# Large ribosomal subunit protein mL66 (mRpS18A), Drosophila melanogaster [Q9VHQ0]

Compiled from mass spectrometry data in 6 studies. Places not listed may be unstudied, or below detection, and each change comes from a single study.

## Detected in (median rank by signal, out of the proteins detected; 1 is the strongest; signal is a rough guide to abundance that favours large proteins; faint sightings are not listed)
- flight muscle — no. 1100 of 2200 (1 study)
- prepupa — no. 3000 of 6900 (1 study)
- testis — no. 3000 of 5700 (1 study)
- larva — no. 3200 of 5100 (2 studies, 2800 to 3500)

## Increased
- heterozygous dilp1 mutation vs mtDNA mutator alone, in whole third instar Drosophila melanogaster larvae: 1.5x (n=4)

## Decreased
- P. entomophila infection (16 h) vs uninfected, in dissected guts of adult female Drosophila melanogaster: 1.7x (n=5)

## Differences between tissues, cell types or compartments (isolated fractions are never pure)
- jump muscle vs flight muscle, in Drosophila melanogaster: 2x lower (n=2)